Human plasma lipids 4 hours after a gamma-linolenic acid-rich meal versus a control fat meal

In a blinded crossover trial, healthy adults ate a borage oil meal and a control fat meal on different days. Borage oil is a rich source of gamma-linolenic acid (GLA, 18:3n-6), while the control blend of corn, safflower, sunflower and olive oils is not. Plasma drawn 4 h after each meal was compared by reversed-phase LC-MS in positive ion mode.

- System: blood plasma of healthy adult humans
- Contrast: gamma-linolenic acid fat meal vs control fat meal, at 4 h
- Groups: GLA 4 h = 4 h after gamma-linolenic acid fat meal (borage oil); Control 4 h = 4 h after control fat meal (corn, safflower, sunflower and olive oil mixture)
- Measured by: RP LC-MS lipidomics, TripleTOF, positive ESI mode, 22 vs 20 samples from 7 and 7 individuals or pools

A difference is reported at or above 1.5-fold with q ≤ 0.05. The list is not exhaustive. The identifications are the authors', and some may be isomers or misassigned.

Of 257 compounds tested, 20 were higher and none lower in “GLA 4 h” than in “Control 4 h”.

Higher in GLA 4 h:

| Molecule | Fold | Consistent replicates |
| --- | --- | --- |
| TG 54:9 | 130× | 22/22 |
| TG 54:8 | 110× | 22/22 |
| TG 48:6 | 35× | 22/22 |
| TG 58:4 | 18× | 22/22 |
| TG 60:6 | 14× | 22/22 |
| TG 60:5 | 13× | 22/22 |
| TG 56:10 | 10× | 22/22 |
| TG 64:3 | 10× | 22/22 |
| TG 62:4 | 8.5× | 22/22 |
| TG 60:4 | 8.2× | 22/22 |
| LPC 18:3 | 6.9× | 21/22 |
| TG 46:5 | 6.8× | 22/22 |
| TG 54:7 | 6.4× | 22/22 |
| TG 58:5 | 6.4× | 22/22 |
| TG 52:6 | 6.2× | 22/22 |
| DG 36:6 | 5.8× | 22/22 |
| TG 48:5 | 5.4× | 22/22 |
| TG 56:9 | 4.3× | 22/22 |
| DG 36:5 | 4.1× | 22/22 |
| TG 52:5 | 3.9× | 22/22 |

TG 54:9 and TG 54:8 show the largest excess after borage oil. LPC 18:3 is also raised, suggesting that 18:3 chains from the meal are reaching lysophospholipids as well as triacylglycerols and diacylglycerols such as DG 36:6. The 22 and 20 samples per group are repeat test days from 7 individuals, not independent people.